## Proteins of cerebrospinal fluid from juvenile wild-type and Mecp2-null rats [1-493 of 986]

Cerebrospinal fluid was collected from rats aged 23 to 26 days, both wild type and animals lacking Mecp2, the X-linked gene whose loss causes Rett syndrome. Small volumes of fluid were digested, labelled with isobaric tandem mass tags and analysed by fractionated LC-MS/MS. Here both genotypes are pooled to describe what juvenile rat CSF contains.

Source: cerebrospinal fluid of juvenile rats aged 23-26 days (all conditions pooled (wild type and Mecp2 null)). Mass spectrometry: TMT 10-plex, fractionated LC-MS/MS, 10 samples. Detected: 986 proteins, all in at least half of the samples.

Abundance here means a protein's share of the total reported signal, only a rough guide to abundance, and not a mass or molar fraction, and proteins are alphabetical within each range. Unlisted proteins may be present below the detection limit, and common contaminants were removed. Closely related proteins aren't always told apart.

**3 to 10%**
gene,protein_id,description
Alb,A0A0G2JSH5,Albumin
Apoe,Q6PAH0,Apolipoprotein E
Tf,P12346,Serotransferrin

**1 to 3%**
gene,accession,name
Aldoa,P05065,Fructose-bisphosphate aldolase A
C3,M0RBF1,C3-beta-c
Cp,P13635,Ceruloplasmin
Cst3,P14841,Cystatin-C
Enpp2,Q64610,Autotaxin
Hpx,P20059,Hemopexin
RGD1310507,A0A0G2K896,Similar to RIKEN cDNA 1300017J02
Rps27a,P62982,Ubiquitin-ribosomal protein eS31 fusion protein

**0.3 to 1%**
gene,accession,protein
A1m,Q63041,Alpha-1-macroglobulin
A2m,P06238,Alpha-2-macroglobulin
Afm,P36953,Afamin
Agt,P01015,Angiotensinogen
Apoa1,P04639,Apolipoprotein A-I
C4a,Q6MG79,C4a anaphylatoxin
C7,A0A0G2K7X7,Complement C7
Cat,P04762,Catalase
Cfh,F1M983,Complement factor H
Clu,G3V836,Clusterin
Cntn1,Q63198,Contactin-1
Cntn2,G3V758,Contactin-2
Coch,B1H259,"Coagulation factor C homolog (Limulus polyphemus) (Predicted), isoform CRA_a"
Col1a1,P02454,Collagen alpha-1(I) chain
F2,G3V843,Prothrombin
Fbln1,B1WC21,Fibulin-1
Fn1,F1LST1,Fibronectin
Gc,Q68FY4,Gc-globulin
Got1,P13221,"Aspartate aminotransferase, cytoplasmic"
Gsn,Q68FP1,Gelsolin
IgG-2a,Q5M7V3,LOC367586 protein
Itih3,D3ZBS2,Inter-alpha-trypsin inhibitor heavy chain H3
Kng1,Q5PQU1,Kininogen 1
Kng1l1,P08932,T-kininogen 2
LOC100911218,A0A0G2KAN1,Collagen alpha-2(I) chain
Mdh1,O88989,"Malate dehydrogenase, cytoplasmic"
Mug1,A0A0G2JUW7,Murinoglobulin-1
Nell2,Q62918,Protein kinase C-binding protein NELL2
Nrcam,Q6PW35,Neuronal cell adhesion molecule long isoform Nc7
Pkm,P11980,Pyruvate kinase PKM
Plg,Q01177,Plasminogen
Prdx2,A0A0G2JSH9,Peroxiredoxin-2
Serpina1,A0A0G2JZ73,Alpha-1-antiproteinase
Serpina3k,P05545,Serine protease inhibitor A3K
Serpina3l,Q7TMB9,Ab1-021
Sod1,Q6LDS4,Superoxide dismutase
Sparcl1,G3V7X5,"SPARC-like 1 (Mast9, hevin), isoform CRA_a"
Vgf,P20156,Neurosecretory protein VGF

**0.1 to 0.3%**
gene,protein_id,name
Aco1,G3V6S2,Citrate hydro-lyase
Adamts4,D4A0C5,A disintegrin and metalloproteinase with thrombospondin motifs 4
Akr1b1,P07943,Aldo-keto reductase family 1 member B1
Aldh9a1,A0A0G2JSI1,4-trimethylaminobutyraldehyde dehydrogenase
Ambp,Q64240,Protein AMBP
Ank1,D3Z9Z0,Ankyrin 1
Aplp1,F1LRS5,Amyloid beta precursor-like protein 1
Apoa4,A0A0G2JVX7,Apolipoprotein A-IV
Apob,F1M6Z1,Apolipoprotein B-100
Apoh,P26644,Beta-2-glycoprotein 1
App,P08592,Amyloid-beta precursor protein
Arg1,P07824,Arginase-1
B2m,P07151,Beta-2-microglobulin
Bcan,G3V8G4,Brevican core protein
Blvrb,B5DF65,Biliverdin reductase B
Bpgm,Q7TP58,Phosphoglycerate mutase
Btd,A0A140TAI2,Biotinidase
C2,Q6MG73,C3/C5 convertase
Ca2,P27139,Carbonic anhydrase 2
Ca3,P14141,Carbonic anhydrase 3
Cacna2d1,Q8VHS9,L-type calcium channel alpha2/delta subunit
Calm3,P0DP31,Calmodulin-3
Ces1c,P10959,Carboxylesterase 1C
Cfb,G3V615,C3/C5 convertase
Chgb,O35314,Secretogranin-1
Chl1,M0RC17,Cell adhesion molecule L1-like
Ckb,P07335,Creatine kinase B-type
Col3a1,P13941,Collagen alpha-1(III) chain
Cpe,Q5U322,Carboxypeptidase E
Crtac1,F1LQP7,Cartilage acidic protein 1
Ctsb,Q6IN22,Cathepsin B
Ctsl,P07154,Procathepsin L
Dkk3,B1H219,Dickkopf WNT-signaling pathway inhibitor 3
Dpp7,Q9EPB1,Dipeptidyl peptidase 2
Ecm1,Q62894,Extracellular matrix protein 1
Eef2,P05197,Elongation factor 2
Efemp1,O35568,EGF-containing fibulin-like extracellular matrix protein 1
Eno3,P15429,Beta-enolase
F12,D3ZTE0,Coagulation factor XII
Fetub,Q9QX79,Fetuin-B
Fga,Q7TQ70,Fibrinogen alpha chain
Fgb,P14480,Fibrinogen beta chain
Fgg,P02680,Fibrinogen gamma chain
Gda,Q9JKB7,Guanine deaminase
Got2,P00507,"Aspartate aminotransferase, mitochondrial"
Gpd1,O35077,"Glycerol-3-phosphate dehydrogenase [NAD(+)], cytoplasmic"
Gpx1,P04041,Glutathione peroxidase 1
Gstm2,P08010,Glutathione S-transferase Mu 2
Hexb,Q6AXR4,Beta-hexosaminidase subunit beta
Hrg,A0A0G2K3G0,Histidine-rich glycoprotein
Hspb1,P42930,Heat shock protein beta-1
Icoslg,F1LVL2,Inducible T-cell co-stimulator ligand
Igf2,P01346,Insulin-like growth factor 2
Igfbp2,P12843,Insulin-like growth factor-binding protein 2
Igfbp7,Q5RJM3,Insulin-like growth factor binding protein 7
Igsf1,Q925N6,Immunoglobulin superfamily member 1
Itih2,D3ZFH5,Inter-alpha-trypsin inhibitor heavy chain 2
Itih4,Q5EBC0,"Inter alpha-trypsin inhibitor, heavy chain 4"
Kng2,Q5M8A0,Kng2 protein
Ldhb,P42123,L-lactate dehydrogenase B chain
LOC100361067,Q6IE67,Proteasome subunit alpha type
LOC679748,D3ZE63,Macrophage migration inhibitory factor
Lum,P51886,Lumican
M0R8M9,M0R8M9,Uncharacterized protein
M0RA79,M0RA79,Ig-like domain-containing protein
Man1a1,A0A0G2JW29,"alpha-1,2-Mannosidase"
Msn,A0A096MK30,Moesin
Myh1,F1LRV9,Myosin heavy chain 4
Myl1,P02600,"Myosin light chain 1/3, skeletal muscle isoform"
Ncan,G3V8R2,Neurocan core protein
Nid1,F1LM84,Nidogen-1
Npepps,F1M9V7,Aminopeptidase
Nptxr,F1LSY2,Neuronal pentraxin receptor
Nucb1,Q63083,Nucleobindin-1
P20767,P20767,Ig lambda-2 chain C region
Pcsk1n,G3V6X7,Proprotein convertase subtilisin/kexin type 1 inhibitor
Pfkm,Q52KS1,ATP-dependent 6-phosphofructokinase
Pgam2,P16290,Phosphoglycerate mutase 2
Pgk1,P16617,Phosphoglycerate kinase 1
Pgm1,A1A5L2,Pgm1 protein
Pltp,E9PSP1,Phospholipid transfer protein
Pnlip,G3V8A7,Triacylglycerol lipase
Pnp,P85973,Purine nucleoside phosphorylase
Ppia,P10111,Peptidyl-prolyl cis-trans isomerase A
Ppp2r1a,Q5XI34,"Protein phosphatase 2 (Formerly 2A), regulatory subunit A (PR 65), alpha isoform, isoform CRA_a"
Prdx6,O35244,Peroxiredoxin-6
Prnp,P13852,Major prion protein
Ptgds,P22057,Prostaglandin-H2 D-isomerase
Ptprn2,Q63475,Receptor-type tyrosine-protein phosphatase N2
Ptprz1,Q62656,Receptor-type tyrosine-protein phosphatase zeta
Rbp4,P04916,Retinol-binding protein 4
rCG_21066,D3ZJW6,
Reln,F1LM29,Reelin
Rnh1,P29315,Ribonuclease inhibitor
Scg2,G3V7X2,Manserin
Selenop,P25236,Selenoprotein P
Serpina3c,A0A0G2JSK1,"Serine (or cysteine) proteinase inhibitor, clade A, member 3C"
Serpina3m,F1LR92,Serine protease inhibitor A3M
Serpina3n,E0A3N4,Serpina3n-like protein
Serpinc1,Q5M7T5,Antithrombin-III
Serpinf1,Q80ZA3,Alpha-2 antiplasmin
Sez6l,D4AD89,Seizure-related 6 homolog-like
Sod3,Q08420,Extracellular superoxide dismutase [Cu-Zn]
Thop1,P24155,Thimet oligopeptidase
Tpi1,P48500,Triosephosphate isomerase
Tpm4,P09495,Tropomyosin alpha-4 chain
Tubb4b,G3V7C6,Tubulin beta chain
Uba1,Q5U300,Ubiquitin-like modifier-activating enzyme 1
Vcp,P46462,Transitional endoplasmic reticulum ATPase
Ywhae,P62260,14-3-3 protein epsilon
Ywhaz,A0A0G2JV65,14-3-3 protein zeta/delta

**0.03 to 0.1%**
gene,accession,description
A0A0G2JZV7,A0A0G2JZV7,Ig-like domain-containing protein
A0A0G2K290,A0A0G2K290,Ig-like domain-containing protein
AABR07060872.1,F1M229,Ig-like domain-containing protein
Ace,P47820,Angiotensin-converting enzyme
Ache,M0R4A5,Carboxylic ester hydrolase
Aco2,Q9ER34,"Aconitate hydratase, mitochondrial"
Acp2,P20611,Lysosomal acid phosphatase
Actb,A0A0G2K3K2,"Actin, cytoplasmic 1"
Actn4,A0A0G2K013,Alpha-actinin-4
Actr3,A0A0G2K1C0,Actin-related protein 3
Adssl1,M0R629,Adenylosuccinate synthetase isozyme 1
Afp,G3V6D0,Alpha-fetoprotein
Agl,D4AEH9,4-alpha-glucanotransferase
Agrn,P25304,Agrin
Ahsg,P24090,Alpha-2-HS-glycoprotein
Ak1,P39069,Adenylate kinase isoenzyme 1
Akr1a1,P51635,Aldo-keto reductase family 1 member A1
Alad,P06214,Delta-aminolevulinic acid dehydratase
Alcam,O35112,CD166 antigen
Aldh2,P11884,"Aldehyde dehydrogenase, mitochondrial"
Aldoc,A0A0G2K3Q6,Fructose-bisphosphate aldolase
Alox15,Q02759,Polyunsaturated fatty acid lipoxygenase ALOX15
Anxa2,Q07936,Annexin A2
Anxa5,P14668,Annexin A5
Anxa6,Q6IMZ3,Annexin
Apcs,H6X320,Pentaxin
Apeh,G3V9E4,Acyl-peptide hydrolase
Aplp2,M0RDX2,Amyloid-like protein 2
Apoa2,P04638,Apolipoprotein A-II
Apom,P14630,Apolipoprotein M
Atp2a1,Q64578,Sarcoplasmic/endoplasmic reticulum calcium ATPase 1
Atp5f1a,P15999,"ATP synthase F(1) complex subunit alpha, mitochondrial"
Atp5f1b,P10719,"ATP synthase F(1) complex catalytic subunit beta, mitochondrial"
Atrn,Q99J86,Attractin
Bin1,O08839,Myc box-dependent-interacting protein 1
Blvra,Q6AZ33,Biliverdin reductase A
C1qb,G3V7N9,Adiponectin a
C4b,Q6MG90,C4a anaphylatoxin
C4bpa,Q63514,C4b-binding protein alpha chain
C5,A0A1B0GWS5,Complement C5
C6,Q811M5,Complement component C6
C8a,D3ZWD6,Complement C8 alpha chain
C8b,P55314,Complement component C8 beta chain
C8g,D3ZPI8,Complement C8 gamma chain
C9,Q62930,Complement component C9
Ca1,B0BNN3,Carbonic anhydrase 1
Cadm4,Q1WIM1,Cell adhesion molecule 4
Capns1,M0RD20,Calcium-activated neutral proteinase small subunit
Capza2,Q3T1K5,F-actin-capping protein subunit alpha-2
Ccn3,Q9QZQ5,CCN family member 3
Cct2,Q5XIM9,T-complex protein 1 subunit beta
Cct3,Q6P502,T-complex protein 1 subunit gamma
Cct8,D4ACB8,CCT-theta
Cd5l,Q4KM75,CD5 antigen-like
Cdh13,Q8R490,Cadherin-13
Cfi,A0A0G2K135,Complement factor I
Cgref1,P97586,Cell growth regulator with EF hand domain protein 1
Chi3l1,Q9WTV1,Chitinase-3-like protein 1
Ckmt2,P09605,"Creatine kinase S-type, mitochondrial"
Clic1,Q6MG61,Chloride intracellular channel protein 1
Clstn1,Q6Q0N0,Calsyntenin-1
Cltc,P11442,Clathrin heavy chain 1
Cndp2,Q6Q0N1,Cytosolic non-specific dipeptidase
Col5a1,Q9JI03,Collagen alpha-1(V) chain
Cpb2,Q9EQV9,Carboxypeptidase B2
Cpn2,B1H247,Uncharacterized protein
Cpq,Q6IRK9,Carboxypeptidase Q
Cspg4,F1LS79,Chondroitin sulfate proteoglycan 4
Ctsa,Q6AYS3,Carboxypeptidase
Ctss,D3ZZR3,Cathepsin S
Ctsz,Q9R1T3,Cathepsin Z
Cyb5a,P00173,Cytochrome b5
D3ZE00,D3ZE00,Ig-like domain-containing protein
Ddb1,G3V8T4,DNA damage-binding protein 1
Dhrs11,G3V978,Dehydrogenase/reductase 11
Dnpep,Q4V8H5,Aspartyl aminopeptidase
Dsp,F1LMV6,Desmoplakin
Echs1,P14604,"Enoyl-CoA hydratase, mitochondrial"
Edc4,F7F707,Enhancer of mRNA-decapping protein 4
Eef1a2,P62632,Elongation factor 1-alpha 2
Eif4a2,Q5RKI1,Eukaryotic initiation factor 4A-II
Eif4h,A0A0G2KAW7,Eukaryotic translation initiation factor 4H
ENSRNOG00000065855,A0A0G2JW41,Ig-like domain-containing protein
ENSRNOG00000066892,F1M0U4,Ig-like domain-containing protein
Epdr1,Q5XII0,Mammalian ependymin-related protein 1
Ezr,P31977,Ezrin
F13b,F6Q1N1,Coagulation factor XIII B chain
F1LXY6,F1LXY6,Ig-like domain-containing protein
F5,Q7TPK2,Ac2-120
Fabp3,P07483,"Fatty acid-binding protein, heart"
Fam20c,B1WBN7,FAM20C
Fbln5,Q9WVH8,Fibulin-5
Fbn1,G3V9M6,Fibrillin 1
Fkbp1a,Q62658,Peptidyl-prolyl cis-trans isomerase FKBP1A
Flna,C0JPT7,Filamin A
Flnc,D3ZHA0,Filamin-C
Folr1,Q9JL02,Folate binding protein
Fscn1,A0A0G2KAM4,Fascin
Fstl1,Q62632,Follistatin-related protein 1
Fuca1,A0A0G2JSJ8,Alpha-L-fucosidase
G6pdx,P05370,Glucose-6-phosphate 1-dehydrogenase
Gaa,Q6P7A9,Lysosomal alpha-glucosidase
Gapdh,P04797,Glyceraldehyde-3-phosphate dehydrogenase
Gars1,Q5I0G4,Glycine--tRNA ligase
Gart,G3V918,Trifunctional purine biosynthetic protein adenosine-3
Gclc,P19468,Glutamate--cysteine ligase catalytic subunit
Gdi1,P50398,Rab GDP dissociation inhibitor alpha
Gdi2,P50399,Rab GDP dissociation inhibitor beta
Glo1,Q6P7Q4,Lactoylglutathione lyase
Gpi,Q6P6V0,Glucose-6-phosphate isomerase
Gpx3,A0A0G2K531,Glutathione peroxidase
Gsta4,P14942,Glutathione S-transferase alpha-4
Gstp1,B6DYQ7,GST class-pi
Hp,P06866,Haptoglobin
Hspa4,F1LRV4,Heat shock 70 kDa protein 4
Hspa5,P06761,Endoplasmic reticulum chaperone BiP
Ide,P35559,Insulin-degrading enzyme
Idh2,P56574,"Isocitrate dehydrogenase [NADP], mitochondrial"
Igfals,P35859,Insulin-like growth factor-binding protein complex acid labile subunit
Igfbp4,P21744,Insulin-like growth factor-binding protein 4
Igfbp6,P35572,Insulin-like growth factor-binding protein 6
Igh-1a,P20761,Ig gamma-2B chain C region
Igh-6,Q569B3,Igh-6 protein
Ighm,F1LN61,Immunoglobulin heavy constant mu
Il1rap,F1M9B9,Interleukin-1 receptor accessory protein
Impa1,P97697,Inositol monophosphatase 1
Impdh2,Q6P9U9,Inosine-5'-monophosphate dehydrogenase
Itih1,B2RYM3,"Inter-alpha trypsin inhibitor, heavy chain 1"
Klhl41,Q9ER30,Kelch-like protein 41
Klk6,A0A1R3UDT9,Kallikrein i
Kpnb1,F2Z3Q8,Importin subunit beta-1
Lama2,F1M614,Laminin subunit alpha 2
Lamb1,D3ZQN7,Laminin subunit beta 1
Lamb2,P15800,Laminin subunit beta-2
Lamc1,F1MAA7,Laminin subunit gamma 1
Lap3,Q68FS4,Cytosol aminopeptidase
Ldha,Q6P9U7,L-lactate dehydrogenase
Ldlr,G3V7A5,"Low density lipoprotein receptor, isoform CRA_a"
Lgals5,P47967,Galectin-5
LOC108348074,F1LPD0,Collagen alpha-1(XV) chain-like
LOC299567,Q5I0H8,LOC299567 protein
LOC360919,F7FAY5,Similar to alpha-fetoprotein
LOC497718,G3V803,Cadherin-2
LOC497795,G3V7J1,Calsyntenin-3
Lrg1,Q5I0E1,Leucine-rich alpha-2-glycoprotein 1
Lrp1,G3V928,Prolow-density lipoprotein receptor-related protein 1
Lrrc4b,P0CC10,Leucine-rich repeat-containing protein 4B
Ltbp4,D4A917,Latent-transforming growth factor beta-binding protein 4
Masp1,A0A0H2UHA1,Mannan-binding lectin serine protease 1
Mdh2,P04636,"Malate dehydrogenase, mitochondrial"
Mgam,D3ZTX4,Maltase-glucoamylase
Minpp1,G3V7H2,"2,3-bisphosphoglycerate 3-phosphatase"
Mmp2,P33436,72 kDa type IV collagenase
Mpst,P97532,3-mercaptopyruvate sulfurtransferase
Mrc2,F1LMA7,C-type mannose receptor 2
Mug2,Q6IE52,Murinoglobulin-2
Mybpc1,A0A0G2K7Q0,"Myosin-binding protein C, slow-type"
Mybpc2,D3ZA38,"Myosin binding protein C, fast-type (Predicted)"
Myoc,G3V6E8,Myocilin
Ncam1,F1LUV9,Neural cell adhesion molecule 1
Neo1,P97603,Neogenin
Nit2,Q497B0,Omega-amidase NIT2
Nrxn1,Q63372,Neurexin-1
Nrxn2,Q63374,Neurexin-2
Nsfl1c,O35987,NSFL1 cofactor p47
Ogdh,Q5XI78,2-oxoglutarate dehydrogenase complex component E1
Otub1,B2RYG6,Ubiquitin thioesterase OTUB1
Pam,P14925,Peptidylglycine alpha-amidating monooxygenase
Park7,O88767,Parkinson disease protein 7 homolog
Pcolce,Q5RJN2,Pcolce protein
Pdcd6ip,A0A140TAA4,Programmed cell death 6-interacting protein
Pdha1,P26284,"Pyruvate dehydrogenase E1 component subunit alpha, somatic form, mitochondrial"
Pdia3,A0A0H2UHM5,Protein disulfide-isomerase
Pdxp,Q8VD52,Chronophin
Pepd,Q5I0D7,Xaa-Pro dipeptidase
Pgp,D3ZDK7,Glycerol-3-phosphate phosphatase
Pik3ip1,Q56A20,Phosphoinositide-3-kinase-interacting protein 1
Pklr,P12928,Pyruvate kinase PKLR
Pld3,Q5FVH2,5'-3' exonuclease PLD3
Ppib,P24368,Peptidyl-prolyl cis-trans isomerase B
Ppic,Q6AYQ9,Peptidyl-prolyl cis-trans isomerase
Ppp2cb,P62716,Serine/threonine-protein phosphatase 2A catalytic subunit beta isoform
Ppp2r4,B2RYQ2,Serine/threonine-protein phosphatase 2A activator
Prkcsh,B1WC34,Glucosidase 2 subunit beta
Psap,F7EPE0,Prosaposin
Psma5,P34064,Proteasome subunit alpha type-5
Psmb1,P18421,Proteasome subunit beta type-1
Psmb2,P40307,Proteasome subunit beta type-2
Psmc6,G3V6W6,"Proteasome 26S subunit, ATPase 6"
Psmd5,G3V8G2,26S proteasome non-ATPase regulatory subunit 5
Psmd6,Q6PCT9,26S proteasome non-ATPase regulatory subunit 6
Ptprd,M0RB22,Protein-tyrosine-phosphatase
Pvalb,P02625,Parvalbumin alpha
Pygb,P53534,"Glycogen phosphorylase, brain form"
Q7TP11,Q7TP11,"6-phosphogluconate dehydrogenase, decarboxylating"
Qsox1,Q6IUU3,Sulfhydryl oxidase 1
Rab10,Q5RKJ9,"RAB10, member RAS oncogene family"
Rack1,P63245,Small ribosomal subunit protein RACK1
Relt,F1LVW5,"RELT, TNF receptor"
Rnpep,O09175,Aminopeptidase B
Rpsa,P38983,Small ribosomal subunit protein uS2
Rtn4rl2,Q80WD1,Reticulon-4 receptor-like 2
Saa4,Q5M878,Serum amyloid A protein
Scg3,F1M7L6,Secretogranin III
Selenbp1,F1LRJ9,Methanethiol oxidase
Sema7a,D3ZQP6,"Sema domain, immunoglobulin domain (Ig), and GPI membrane anchor, (Semaphorin) 7A (Predicted)"
Serpina6,P31211,Corticosteroid-binding globulin
Serpind1,A0A0G2K8K3,Heparin cofactor 2
Serping1,Q6P734,Plasma protease C1 inhibitor
Sez6l2,D4A6P1,"RCG40132, isoform CRA_a"
Sh3bgrl,B5DFD8,SH3 domain-binding glutamic acid-rich-like protein
Sned1,D3ZNR4,"Insulin responsive sequence DNA binding protein-1, isoform CRA_a"
Sparc,P16975,SPARC
Spon1,Q3B7D6,F-spondin
Spta1,D4A678,"Spectrin, alpha, erythrocytic 1"
Sptb,Q6XDA0,Spectrin beta chain
Thbs1,Q71SA3,Thrombospondin 1
Thbs4,F1LMS5,Thrombospondin-4
Tln1,G3V852,"RCG55135, isoform CRA_b"
Tmem132a,G3V963,"RCG47487, isoform CRA_b"
Tnxb,B4F7A0,Tnxb protein
Tpm1,Q6AZ25,"Tropomyosin 1, alpha"
Ttr,P02767,Transthyretin
Tuba1c,Q6AYZ1,Tubulin alpha-1C chain
Ube2v2,A0A0G2JU07,Ubiquitin-conjugating enzyme E2 variant 2
Urod,B0BN55,Uroporphyrinogen decarboxylase
Usp14,Q5U2N2,Ubiquitin carboxyl-terminal hydrolase
Usp5,D3ZVQ0,Ubiquitin carboxyl-terminal hydrolase
Vcl,A0A0G2K8V2,Metavinculin
Vim,P31000,Vimentin
Vnn3,D4A183,Similar to Vanin-3 (Predicted)
Vstm2b,D4A3Q0,Similar to contains transmembrane (TM) region (Predicted)
Vwf,F1M957,von Willebrand factor
Wdr1,Q5RKI0,WD repeat-containing protein 1
Wfikkn2,D3Z9K5,"WAP, follistatin/kazal, immunoglobulin, kunitz and netrin domain-containing 2"
Xpnpep1,O54975,Xaa-Pro aminopeptidase 1
Xpo7,A0A0G2JWA3,Exportin 7
Ybx3,F1MA18,Y-box-binding protein 3
Yod1,Q32Q05,Ubiquitin thioesterase OTU1

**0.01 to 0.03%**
symbol,accession,description
A0A0G2JXF0,A0A0G2JXF0,Ig-like domain-containing protein
Acly,P16638,ATP-citrate synthase
Adamts1,Q9WUQ1,A disintegrin and metalloproteinase with thrombospondin motifs 1
Add1,D3ZZ99,Alpha-adducin
Adsl,D3ZW08,Adenylosuccinate lyase
Aebp1,A0A0H2UHL3,Adipocyte enhancer-binding protein 1
Ak2,A0A0G2JSG6,"Adenylate kinase 2, mitochondrial"
Atic,O35567,Bifunctional purine biosynthesis protein ATIC
Bcam,Q9ESS6,Basal cell adhesion molecule
C1r,B5DEH7,Complement subcomponent C1r
C1s,Q6P6T1,Complement C1s subcomponent
Cacna2d3,Q8CFG5,Voltage-dependent calcium channel subunit alpha-2/delta-3
Cars,G3V9K0,Cysteinyl-tRNA synthetase
Cct4,Q7TPB1,T-complex protein 1 subunit delta
Cct5,Q68FQ0,T-complex protein 1 subunit epsilon
Cct6a,Q3MHS9,"Chaperonin containing Tcp1, subunit 6A (Zeta 1)"
Cd248,D3ZN06,"CD248 antigen, endosialin (Predicted)"
Col6a1,D3ZUL3,Collagen type VI alpha 1 chain
Cst6,Q8VHC1,Cystatin E/M
D3ZC54,D3ZC54,Ig-like domain-containing protein
D4A4L6,D4A4L6,Ig-like domain-containing protein
Dpysl2,P47942,Dihydropyrimidinase-related protein 2
Efemp2,A0A0G2K2R5,EGF-containing fibulin extracellular matrix protein 2
Egfr,E7CXR8,Receptor protein-tyrosine kinase
Eml2,Q6P6T4,Echinoderm microtubule-associated protein-like 2
Eno1,M0R5J4,2-phospho-D-glycerate hydro-lyase
Epha4,D3ZZK3,Receptor protein-tyrosine kinase
Fat2,F1LPM1,Protocadherin Fat 2
Fhl1,Q8K3G3,"Four and a half LIM domains 1, isoform CRA_e"
Gclm,Q2VC85,GCS light chain
Glod4,Q5I0D1,Glyoxalase domain-containing protein 4
Gmpr,Q9Z244,GMP reductase 1
Gpc1,P35053,Glypican-1
Gpld1,G3V8B1,Glycosyl-phosphatidylinositol-specific phospholipase D
Gpt,P25409,Alanine aminotransferase 1
Gss,P46413,Glutathione synthetase
Gstm1,G3V983,Glutathione transferase
Hnrnpa3,Q6URK4,Heterogeneous nuclear ribonucleoprotein A3
Hnrnpk,Q5D059,Heterogeneous nuclear ribonucleoprotein K
Hsp90ab1,P34058,Heat shock protein HSP 90-beta
Itgbl1,Q5PQQ8,Integrin beta-like protein 1
Lman2,B0BNG3,"Lectin, mannose-binding 2"
LOC100911597,G3V6P7,"Myosin, heavy polypeptide 9, non-muscle"
LOC297568,D4AA52,Murinoglobulin-1
LOC652956,Q6F6B2,55 kDa erythrocyte membrane protein
LOC689226,B2RZ96,LOC689226 protein
Lta4h,P30349,Leukotriene A-4 hydrolase
Macrod1,Q8K4G6,ADP-ribose glycohydrolase MACROD1
Man2c1,F1LPQ3,Alpha-mannosidase
Mgp,P08494,Matrix Gla protein
Mthfd1,G3V6S5,"C-1-tetrahydrofolate synthase, cytoplasmic"
Myh4,F1LMU0,Myosin heavy chain 4
Mylk2,G3V731,"Myosin light chain kinase 2, skeletal muscle"
Nars,F1LPV0,Asparagine--tRNA ligase
Nfasc,D3ZNW5,Neurofascin
Nsf,A0A0G2K6U1,Vesicle-fusing ATPase
P01805,P01805,Ig heavy chain V region IR2
Pafah1b3,O35263,Platelet-activating factor acetylhydrolase IB subunit alpha1
Paics,P51583,Bifunctional phosphoribosylaminoimidazole carboxylase/phosphoribosylaminoimidazole succinocarboxamide synthetase
Pcbp2,Q6AYU2,Pcbp2 protein
Pfas,A0A0G2JTN4,Formylglycinamide ribonucleotide amidotransferase
Phkb,A0A0G2K9C8,Phosphorylase b kinase regulatory subunit
Pls3,Q63598,Plastin-3
Plxnb2,D3ZQ57,Plexin B2
Pon1,P55159,Serum paraoxonase/arylesterase 1
Ppp1ca,P62138,Serine/threonine-protein phosphatase PP1-alpha catalytic subunit
Ppp5c,Q64538,Serine/threonine-protein phosphatase
Prep,O70196,Prolyl endopeptidase
Prg4,F1LRA5,Proteoglycan 4
Proc,F7FMY6,"Protein C, isoform CRA_b"
Psmb4,G3V8U9,Proteasome subunit beta
Psmb6,P28073,Proteasome subunit beta type-6
Psmc5,P62198,26S proteasome regulatory subunit 8
Psmd2,Q4FZT9,26S proteasome non-ATPase regulatory subunit 2
Psmd8,F1LMQ3,26S proteasome non-ATPase regulatory subunit 8
Ptgr2,Q5BK81,Prostaglandin reductase 2
Ptprn,Q63259,Receptor-type tyrosine-protein phosphatase-like N
Rarres2,Q5BK77,Chemerin
Rars1,P40329,"Arginine--tRNA ligase, cytoplasmic"
Rgma,D4A188,"RGM domain family, member A (Predicted), isoform CRA_a"
Rnase4,O55004,Ribonuclease 4
Sema3g,F1LNH0,Semaphorin 3G
Sh3bgrl3,B2RZ27,SH3 domain-binding glutamic acid-rich-like protein 3
Shmt1,Q6TXG7,Serine hydroxymethyltransferase
Stip1,O35814,Stress-induced-phosphoprotein 1
Tcn2,G3V6K1,"Transcobalamin 2, isoform CRA_a"
Tkt,G3V826,Transketolase
Tnc,B2LYI9,Tenascin C
Tnnc2,Q304F3,"Troponin C, skeletal muscle"
Trim72,A0JPQ4,Tripartite motif-containing protein 72
Txnl1,A0A0G2K737,Thioredoxin-like protein 1
Ube2m,D3ZNQ6,Ubiquitin-conjugating enzyme E2M
Vtn,Q62905,Vitronectin
Ywhag,P61983,14-3-3 protein gamma

Plasma-derived carriers, complement and protease inhibitors lead the list, including albumin, serotransferrin, hemopexin, complement C3 and alpha-2-macroglobulin, alongside brain-derived proteins typical of CSF such as apolipoprotein E, cystatin-C, autotaxin, NELL2, contactin-1, hevin and VGF. Red-cell enzymes such as peroxiredoxin-2, catalase and biliverdin reductase B suggest some blood entered the samples during collection, and glycolytic enzymes may partly come from the same source.